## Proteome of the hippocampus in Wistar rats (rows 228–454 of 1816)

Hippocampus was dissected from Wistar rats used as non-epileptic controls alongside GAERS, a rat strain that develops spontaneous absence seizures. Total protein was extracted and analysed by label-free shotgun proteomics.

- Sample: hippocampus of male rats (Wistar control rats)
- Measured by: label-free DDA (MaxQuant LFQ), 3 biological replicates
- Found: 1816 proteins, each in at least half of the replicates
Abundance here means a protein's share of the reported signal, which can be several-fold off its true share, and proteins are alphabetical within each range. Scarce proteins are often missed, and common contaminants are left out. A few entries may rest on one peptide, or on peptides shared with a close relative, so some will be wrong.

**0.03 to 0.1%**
- Aak1
- Acly
- Actbl2
- Actr1a
- Actr3
- Add1
- Add2
- Ahcy
- Ahcyl1
- Akr1b1
- Aldh6a1
- Aqp4
- Arhgdia
- Arl8b
- Arpc2
- Arpc3
- Asrgl1
- Atp1b2
- Atp2b2
- Atp2b3
- Atp5me
- Atp5mg
- Atp6v1c1/Atp6v1c2
- Atp6v1h
- Auh
- B2RZ72
- B2RZD6
- Cadm3
- Camkv
- Cand1
- Canx
- Cap2
- Capza2
- Capzb
- Cct2
- Cct3
- Cct4
- Cct5
- Cct6a
- Cct8
- Cend1
- Cisd1
- Cltb
- Coro1a
- Cotl1
- Cox6b1
- Csrp1
- Ctbp1
- Cyc1
- Cyfip2
- Cyrib
- Dbi
- Dclk1
- Dctn1
- Dctn2
- Dlst
- Dmxl2
- Dnajc6
- Dnm2
- Dpp6
- Dstn
- Echs1
- Eef2
- Ehd3
- Eif4a2
- Eif5a
- Epb41l1
- Epb41l3
- Fabp5
- Fasn
- Fh
- Fscn1
- Gap43
- Gja1
- Gmfb/Gmfg
- Gnai2
- Gnaq
- Gpd1
- Gpd2
- Gpm6a
- Gria2
- Gsta3/Gsta5
- Hadha
- Hnrnpa2b1
- Hsp90b1
- Hspa4l
- Icam5
- Idh3B
- Immt
- Kcnab2/Kcnab1
- Kpnb1
- Lancl1
- Letm1
- Mag
- Map2k1
- Map4
- Map6
- Marcks
- Mog
- Mtpn
- Myo5a/Myo5b
- Napg
- Ndufa10
- Ndufb10
- Ndufb4
- Ndufs2
- Ndufs3
- Ndufv2
- Nptn
- Nrcam
- Opa1
- Otub1
- Oxct1
- Oxr1
- Pcmt1
- Pdha1
- Pdxk
- Pea15
- Pfn2
- Pgm1
- Phb1
- Phgdh
- Pitpna
- Pnp
- Ppp1r7
- Ppp2cb/Ppp4c
- Ppp5c
- Prdx5
- Prkca
- Prkcb
- Prkce/Prkch
- Ptprz1
- Pura
- Pygm
- Q6AYS2
- Rab11b/Rab11a
- Rab14
- Rab2a
- Rab3c
- Rab3d
- Rab6b
- Rab7a
- Rac1
- Ran/Rasl2-9
- Rap1b
- Rap1gds1
- Rtn3
- Rtn4
- Scrn1
- Sdha
- Sdhb
- Septin11
- Septin2
- Septin3
- Septin8
- Sfxn3
- Sh3bgrl3
- Sh3glb2
- Slc25a11
- Slc25a12
- Slc3a2
- Sptbn2
- Sv2a
- Tnr
- Tomm70
- Tpt1
- Txn
- Ube2n
- Uqcrb
- Uqcrfs1
- Usp5
- Vsnl1
- Wdr7

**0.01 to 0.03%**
- Aars1
- Aldh2
- Arpc5
- Arpc5l
- Atp8b1
- Cacybp
- Calb1
- Cd81
- Dbn1
- Ddah1
- Ddt
- Dpysl4
- Dynll2
- Fabp7
- Gad2
- Hadhb
- Hras
- Maoa
- Maob
- Mapre2
- Mapre3
- Me3
- Myh9
- Ndufa9
- Ndufs4
- Nptx1
- Pafah1b2
- Palm
- Pcbp2
- Pcyox1
- Pfkl
- Phb2
- Plcb1/Plcb2
- Ppid
- Ppp1cb
- Prkaca
- Prkcg
- Ptges3
- Rab10
- Rplp2
- Scamp5
- Septin6
- Skp1
- Slc25a22
- Slc4a4
- Slc8a2
- Sv2b/Sv2c
- Taldo1
- Tcp1
- Thy1
- Tpm3
- Tubb2a
- Ube2v1
- Vps35